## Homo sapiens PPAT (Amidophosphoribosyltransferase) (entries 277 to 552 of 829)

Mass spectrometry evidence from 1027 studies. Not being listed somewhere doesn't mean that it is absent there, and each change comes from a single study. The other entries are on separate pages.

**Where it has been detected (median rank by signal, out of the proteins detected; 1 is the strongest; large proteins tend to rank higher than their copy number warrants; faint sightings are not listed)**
Ewing sarcoma cells  #2000 of 7300 (1 study)
cancer-associated fibroblasts  #1900 of 6700 (2 studies, 1700 to 2100)
HPDE cells  #1200 of 2500 (1 study)
T47D cells  #1700 of 5200 (6 studies, 630 to 2800)
Huh1 cells  #1800 of 5900 (2 studies, 1700 to 1900)
hESC-derived organoids  #2000 of 7200 (1 study)
differentiated neural progenitor cells  #1800 of 5900 (1 study)
KM12 cells  #1700 of 5500 (2 studies, 1100 to 2300)
midbrain organoids  #1500 of 4400 (2 studies, 1500 to 1600)
iPSC-derived midbrain dopaminergic neurons  #1900 of 6800 (2 studies, 1600 to 2200)
MCF-7 cells  #1600 of 4800 (28 studies, middle half 1400 to 1900)
CCRF-CEM cells  #1400 of 3600 (1 study)
olfactory bulb  #1400 of 3300 (1 study)
LS174T cells  #1600 of 4700 (2 studies, 1200 to 2000)
H226 cells  #1300 of 3100 (1 study)
KARPAS-45 cells  #1400 of 3400 (1 study)
glioblastoma cells  #1700 of 5000 (6 studies, 740 to 4400)
MDA-MB-231 cells  #1700 of 4900 (30 studies, middle half 1500 to 1900)
AML blasts  #1800 of 5800 (2 studies, 710 to 2900)
HaCaT cells  #2200 of 8400 (3 studies, 1400 to 3000)
MDA-MB-468 cells  #1900 of 6200 (4 studies, 1600 to 2300)
HSB-2 cells  #1400 of 3300 (1 study)
IMR-32 cells  #1400 of 3200 (1 study)
entorhinal cortex  #1700 of 4800 (1 study)
EA.hy926 cells  #2200 of 7900 (2 studies, 1700 to 2700)
OCI-AML3 cells  #1600 of 4300 (3 studies, 950 to 1800)
trophectoderm stem cells  #1300 of 3000 (1 study)
TT cells  #2200 of 8100 (1 study)
SIG-M5 cells  #1900 of 5800 (1 study)
NB1 cells  #2200 of 8300 (2 studies, 1100 to 3400)
Ishikawa cells  #1800 of 5400 (2 studies, 1500 to 2100)
NCI-H1975 cells  #1800 of 5500 (2 studies, 1800 to 1900)
memory T cells  #1800 of 5500 (1 study)
A549-ACE2 cells (Homo sapiens with Severe acute respiratory syndrome coronavirus 2)  #1800 of 5200 (3 studies, 1100 to 2900)
colorectal tumor  #2000 of 6100 (3 studies, 1500 to 2700)
P12-ICHIKAWA cells  #1400 of 3300 (1 study)
pelvis bone marrow  #1800 of 5500 (1 study)
UPMM2 cells  #1400 of 3000 (1 study)
BT-549 cells  #2100 of 7000 (3 studies, 890 to 2900)
iPSC-derived podocytes  #1500 of 3400 (1 study)
WPMY-1 cells  #1400 of 3100 (1 study)
LOUCY cells  #1500 of 3600 (1 study)
UPMM3 cells  #1400 of 3200 (1 study)
BxPC-3 cells  #1200 of 2400 (1 study)
SD-1 cells  #1900 of 5700 (1 study)
CD8+ CAR-T cells  #2000 of 6400 (1 study)
HK-2 cells  #1700 of 4600 (2 studies, 1300 to 2200)
limbal epithelial stem cells  #1600 of 4100 (1 study)
KCNR cells  #2400 of 8700 (1 study)
bone marrow reticulocytes  #1100 of 1700 (1 study)
OE19 cells  #1500 of 3200 (1 study)
HFFF2 cells  #2100 of 6700 (1 study)
peripheral blood mononuclear cells  #2000 of 6100 (4 studies, 1700 to 2900)
retinal pigment epithelium  #2200 of 7100 (1 study)
HPB-ALL cells  #1500 of 3200 (1 study)
MelJuSo cells  #2100 of 6700 (1 study)
hTERT RPE-1 cells  #2200 of 7100 (3 studies, 1700 to 2300)
intestinal epithelial cell monolayers  #1900 of 5500 (1 study)
bladder cancer cell lines  #1800 of 4900 (1 study)
iPSC-derived neural cells  #2400 of 8300 (1 study)
MEG-01 cells  #2200 of 7300 (2 studies, 910 to 3500)
HT-1080 cells  #1800 of 5000 (5 studies, 1400 to 2100)
ML-2 cells  #2000 of 5800 (1 study)
hematopoietic stem cells  #1500 of 3500 (1 study)
NBL-S cells  #1600 of 3900 (1 study)
SUIT-2 cells  #1200 of 2300 (2 studies, 1200 to 1300)
ACH-3P cells  #1300 of 2600 (1 study)
iPSC-derived astrocytes  #2200 of 6900 (3 studies, 2000 to 4400)
1BR3-hTERT cells  #2200 of 7400 (1 study)
SK-MEL-28 cells  #2700 of 11000 (1 study)
liver metastasis  #2200 of 7000 (1 study)
luminal progenitor cells  #2000 of 5800 (1 study)
A549 cells (Homo sapiens with Influenza A virus)  #2200 of 7100 (4 studies, 1800 to 2800)
BeWo b30 cells  #1700 of 4000 (1 study)
colon organoids  #1900 of 5400 (2 studies, 1900 to 2000)
hepatic progenitor cells  #1500 of 3400 (1 study)
CD8+ T cells  #1400 of 2600 (3 studies, 1200 to 1600)
HBEC3-KT cells  #1800 of 4600 (1 study)
Mast97 cells  #2500 of 8700 (1 study)
prostate cancer organoids  #2200 of 7100 (1 study)
SUM159PT cells  #2000 of 5600 (5 studies, 630 to 2200)
substantia nigra  #1900 of 5000 (2 studies, 1600 to 2200)
prefrontal cortex  #1900 of 5100 (2 studies, 570 to 3300)
podocytes  #1500 of 2900 (1 study)
ALL-SIL cells  #1600 of 3300 (1 study)
pluripotent stem cell-derived neurons  #1700 of 4100 (1 study)
PANC-1 and stellate cell co-culture  #1300 of 2200 (1 study)
NCI-H292 cells  #2100 of 6000 (1 study)
brain  #1900 of 4900 (4 studies, 1400 to 2900)
medulloblastoma tumor  #2500 of 8300 (1 study)
Calu-3 cells (Homo sapiens with Severe acute respiratory syndrome coronavirus 2)  #2300 of 7400 (3 studies, 2300 to 2700)
tumor pericytes  #2000 of 5600 (1 study)
A-498 cells  #2000 of 5300 (2 studies, 1900 to 2100)
RPTEC/TERT1 cells  #1600 of 3300 (2 studies, 1200 to 1900)
intrahepatic cholangiocarcinoma cell lines  #1400 of 2700 (1 study)
786-O cells  #1300 of 2200 (1 study)
LX-2 cells  #2400 of 7300 (2 studies, 1800 to 3000)
skin  #2000 of 5000 (4 studies, 1200 to 2400)
LNCaP-abl cells  #1200 of 1900 (1 study)
AC16 cells (Homo sapiens with Severe acute respiratory syndrome coronavirus 2)  #1800 of 4400 (1 study)
gastric cancer cell lines  #2400 of 7500 (1 study)
neuroepithelial stem cells  #1600 of 3200 (1 study)
A549 cells (Homo sapiens with Influenza B virus)  #2000 of 5300 (1 study)
exocrine pancreas  #2100 of 5800 (2 studies, 1800 to 2500)
ventricular zone  #1400 of 2600 (1 study)
SKOV3-IP1 cells  #2200 of 6300 (1 study)
NUGC cells  #1300 of 2200 (1 study)
urothelial tumoroids  #1700 of 3800 (1 study)
double-positive cells  #2200 of 5800 (1 study)
vertebra  #2100 of 5700 (1 study)
HUVEC  #2300 of 6500 (5 studies, 1300 to 4300)
naive B cells  #1600 of 3300 (2 studies, 1200 to 2100)
kidney organoids  #1700 of 3500 (1 study)
VCaP cells  #2300 of 6300 (2 studies, 2200 to 2300)
Capan-2 cells  #1400 of 2400 (3 studies, 1400 to 1900)
LN-229 cells  #1500 of 2900 (1 study)
intestinal organoid monolayers (Homo sapiens with microbial community)  #2300 of 6300 (1 study)
OVCAR-3 cells  #2700 of 8700 (2 studies, 1100 to 4200)
ovarian tumor  #2500 of 7300 (3 studies, 1300 to 3200)
keratinocytes  #1900 of 4200 (5 studies, 1000 to 2900)
pancreatic cancer cells  #2300 of 6300 (3 studies, 990 to 2500)
PNT1A cells  #2100 of 5300 (1 study)
white matter  #2100 of 5200 (2 studies, 930 to 3300)
kidney tubular epithelial cells  #2800 of 9200 (1 study)
SNU-387 cells  #2300 of 6300 (2 studies, 2000 to 2700)
lung tumor  #2400 of 6600 (3 studies, 1900 to 2800)
HGEK-16 gingival keratinocytes (Homo sapiens with Aggregatibacter aphrophilus with Aggregatibacter actinomycetemcomitans)  #1700 of 3300 (1 study)
CFPAC-1 cells  #1400 of 2300 (1 study)
SK-BR-3 cells  #2200 of 5600 (3 studies, 1200 to 3600)
OKF6/TERT1 cells  #1900 of 4100 (1 study)
Purkinje cells  #1700 of 3400 (1 study)
pelvis  #2200 of 5400 (1 study)
breast tumor  #2100 of 4900 (3 studies, 1500 to 3000)
AGS cells  #2200 of 5300 (3 studies, 2000 to 2600)
pericytes (Homo sapiens with Human immunodeficiency virus 1 with Severe acute respiratory syndrome coronavirus 2)  #2400 of 6500 (1 study)
LN-18 cells  #1400 of 2300 (1 study)
HPAC cells  #2400 of 6100 (1 study)
dermal microvascular endothelial cells  #2500 of 6700 (2 studies, 2400 to 2500)
LM3 cells  #2200 of 5300 (1 study)
A549-ACE2 cells  #2200 of 5100 (3 studies, 1100 to 2600)
CHLA-266 cells  #1600 of 2700 (1 study)
renal proximal tubular epithelial cells (Homo sapiens with BK polyomavirus)  #2600 of 7500 (1 study)
urothelial cells  #2600 of 7500 (1 study)
pericytes  #2400 of 6500 (1 study)
EBC-1 cells  #2600 of 7100 (1 study)
RS4;11 cells  #2300 of 5800 (1 study)
chronic lymphocytic leukemia cells  #1900 of 3800 (3 studies, 1600 to 2600)
kidney  #2000 of 4500 (3 studies, 1800 to 2100)
HMEC-1 cells  #1800 of 3300 (1 study)
mesenchymal stem cells  #2500 of 6900 (2 studies, 2400 to 2700)
liver sinusoidal endothelial cells  #2500 of 6800 (1 study)
medulla oblongata  #1700 of 2900 (1 study)
brain microvascular endothelial cells  #2200 of 4900 (5 studies, 1800 to 4400)
cerebral cortex  #2300 of 5500 (4 studies, 1900 to 3100)
UPMD2 cells  #1700 of 3200 (1 study)
skull bone marrow  #2000 of 4300 (1 study)
primary hepatocytes  #2300 of 5400 (2 studies, 2200 to 2300)
A673 cells  #2400 of 5900 (2 studies, 1600 to 3200)
patient-derived glioblastoma cells  #2000 of 4100 (1 study)
A549 cells (Homo sapiens with Severe acute respiratory syndrome coronavirus 2)  #2000 of 4100 (4 studies, 1800 to 2100)
pancreatic duct-like organoids  #2200 of 5200 (2 studies, 1600 to 2900)
urothelial cells (Homo sapiens with BK polyomavirus)  #2700 of 7500 (1 study)
KYSE-270 cells  #2800 of 8300 (1 study)
Patu-T cells  #1700 of 2800 (1 study)
bone marrow mesenchymal stem cells  #2300 of 5500 (2 studies, 2100 to 2600)
HPAF-II cells  #2000 of 3800 (2 studies, 1700 to 2200)
SK-HEP-1 cells  #1900 of 3600 (1 study)
CD3+ T cells  #1800 of 3100 (1 study)
bone marrow leukemic blasts  #1500 of 2200 (1 study)
dentate gyrus  #2200 of 4900 (1 study)
KG-1 cells  #2500 of 6000 (1 study)
renal proximal tubular epithelial cells  #2800 of 7500 (1 study)
MAST109 cells  #3000 of 8700 (1 study)
Calu-3 cells  #2800 of 7400 (2 studies, 2600 to 2900)
pericytes (Homo sapiens with Severe acute respiratory syndrome coronavirus 2)  #2600 of 6500 (1 study)
Burkitt lymphoma tumor  #2200 of 4900 (1 study)
cardiac organoids  #2300 of 5100 (2 studies, 2200 to 2400)
SU.86.86 cells  #2900 of 7900 (1 study)
peripheral blood leukemia cells  #2400 of 5600 (3 studies, 2300 to 3400)
diffuse intrinsic pontine glioma cells  #1600 of 2600 (1 study)
CD34+ bone marrow cells  #2100 of 4100 (1 study)
acute myeloid leukemia cells  #2100 of 4300 (1 study)
Huh-7 Lunet cells  #1700 of 2700 (1 study)
MUTZ-3 cells  #2100 of 4200 (1 study)
articular chondrocytes  #2800 of 7200 (1 study)
urothelial tumor cells  #2000 of 3700 (1 study)
A549-hACE2 cells (Homo sapiens with Severe acute respiratory syndrome coronavirus 2)  #2700 of 6700 (1 study)
HGEK-16 gingival keratinocytes  #1800 of 3100 (1 study)
neurons  #2500 of 5800 (1 study)
AsPC-1 cells  #2400 of 5300 (2 studies, 2000 to 2800)
RPE1 cells  #2000 of 3800 (4 studies, 1600 to 2200)
BT-20 cells  #2600 of 6000 (2 studies, 2500 to 2700)
SK-OV-3 cells  #2300 of 4900 (2 studies, 2100 to 2600)
HFFF-TERT fibroblasts (Homo sapiens with human cytomegalovirus)  #2500 of 5800 (1 study)
olfactory mucosa  #1900 of 3300 (1 study)
C3A cells  #2000 of 3400 (1 study)
stem cell-derived cardiomyocyte aggregates  #2100 of 4000 (1 study)
H4 cells  #2400 of 5100 (1 study)
SK-N-SH cells (Homo sapiens with West Nile virus)  #1900 of 3200 (1 study)
coronary artery endothelial cells  #2300 of 4800 (2 studies, 1500 to 3100)
pancreas  #2700 of 6200 (3 studies, 1200 to 3900)
DAOY cells  #2600 of 5900 (2 studies)
iPSC-derived myoblasts  #2600 of 5700 (1 study)
B cells  #1800 of 2900 (3 studies, 1300 to 2900)
activated CD4+ T cells  #2000 of 3400 (1 study)
rectal cancer  #2200 of 4000 (1 study)
NCI-H2030 cells  #2600 of 5600 (2 studies, 2200 to 3000)
pancreatic islets  #2600 of 5800 (2 studies, 2500 to 2700)
iPSC-derived endothelial cells  #2800 of 6700 (1 study)
MDA-MB-231-LM2 cells  #2600 of 5600 (1 study)
low-grade serous ovarian carcinoma cell lines  #2500 of 5500 (1 study)
fibroblasts  #2900 of 7000 (4 studies, 1800 to 3500)
HGEK-16 gingival keratinocytes (Homo sapiens with Aggregatibacter aphrophilus)  #2000 of 3300 (1 study)
SK-N-SH cells (Homo sapiens with Japanese encephalitis virus)  #2000 of 3200 (1 study)
skull  #2200 of 4200 (2 studies, 2000 to 2500)
melanoma  #3000 of 7300 (3 studies, 920 to 3100)
BT40 cells  #2400 of 4600 (1 study)
MDA-MB-415 cells  #2200 of 4000 (1 study)
A549-hACE2 cells  #2900 of 6700 (1 study)
OCI cells  #1900 of 2900 (1 study)
blood neutrophils  #2200 of 3900 (2 studies, 1500 to 2900)
cortical plate  #1800 of 2600 (1 study)
pheochromocytoma cells  #2100 of 3600 (1 study)
HGEK-16 gingival keratinocytes (Homo sapiens with Aggregatibacter actinomycetemcomitans)  #2000 of 3300 (1 study)
ovarian carcinoma  #2400 of 4400 (1 study)
cartilage chondrocytes  #2000 of 3100 (1 study)
MRC-5 cells (Homo sapiens with Simian adenovirus Y25 with Severe acute respiratory syndrome coronavirus 2)  #2800 of 5900 (1 study)
JHOC-5 cells  #3000 of 6900 (2 studies, 1200 to 4800)
brain endothelial cells  #3300 of 8500 (1 study)
colon goblet cells  #3000 of 6800 (1 study)
BJ-5ta cells  #2900 of 6400 (1 study)
MRC-5 cells  #2500 of 4700 (2 studies, 2200 to 2800)
Caki-2 cells  #2100 of 3300 (1 study)
SK-N-SH cells  #2100 of 3300 (1 study)
HMC3 cells  #3300 of 8100 (2 studies, 1600 to 4900)
colorectal adenoma  #2600 of 5200 (2 studies, 2100 to 3200)
foreskin fibroblasts  #3100 of 7200 (1 study)
colon  #2400 of 4400 (3 studies, 2300 to 3700)
thymus  #2000 of 3100 (1 study)
fibroblasts (Homo sapiens with human cytomegalovirus)  #3000 of 6600 (1 study)
NCI-H838 cells  #2100 of 3100 (1 study)
jejunal mucosa  #3000 of 6400 (1 study)
platelets  #2200 of 3500 (3 studies, 1800 to 2700)
iPSC-derived microglia  #3100 of 6700 (2 studies, 2500 to 3600)
skeletal muscle fibers  #2100 of 3200 (1 study)
neutrophils  #2400 of 3900 (2 studies, 1700 to 3100)
induced regulatory T cells  #2200 of 3500 (1 study)
pancreatic neuroendocrine neoplasm  #3200 of 7000 (1 study)
hippocampus  #2600 of 4700 (2 studies, 2300 to 2800)
conventional CD4+ T cells  #2100 of 3000 (1 study)
NCI-H1650 cells  #2200 of 3300 (1 study)
dermal fibroblasts  #3000 of 6100 (4 studies, 1900 to 4200)
kidney tubulointerstitium  #3100 of 6800 (1 study)
HaCaT cells (Homo sapiens with Human alphaherpesvirus 1)  #2900 of 5800 (1 study)
HFFF-TERT fibroblasts (Homo sapiens with Vaccinia virus)  #3200 of 6900 (2 studies)
SCaBER cells  #2800 of 5400 (1 study)
osteoblasts  #3300 of 7100 (1 study)
UM-UC-3 cells  #2800 of 5200 (1 study)
cerebellum  #2400 of 3700 (1 study)
CA1 region of hippocampus  #2900 of 5300 (1 study)
HFFF-TERT fibroblasts  #3300 of 6900 (2 studies)
A549 cells (Homo sapiens with Human adenovirus C serotype 5)  #2900 of 5600 (1 study)
3D bone model  #2300 of 3300 (1 study)
hepatocytes  #2500 of 4000 (2 studies, 2400 to 2600)
monocyte-derived macrophages  #3100 of 6300 (2 studies, 3100 to 3200)
skin tumor  #3200 of 6500 (1 study)
C-28/I2 cells  #2500 of 3800 (1 study)
aortic endothelial cells  #3700 of 8600 (1 study)
iPSC-derived macrophages  #3400 of 7200 (2 studies, 3200 to 3500)
ARPE-19 cells  #3200 of 6600 (2 studies, 2600 to 3800)
GAMG cells  #3300 of 7000 (2 studies, 2100 to 4600)
gingival fibroblasts (Homo sapiens with Human alphaherpesvirus 1)  #2900 of 5200 (1 study)
RCC4 cells  #3200 of 6300 (1 study)
aortic smooth muscle cells  #2900 of 5300 (1 study)
THP-1 macrophages  #3000 of 5500 (4 studies, 1900 to 3500)
exocrine pancreas parenchyma  #3100 of 5900 (1 study)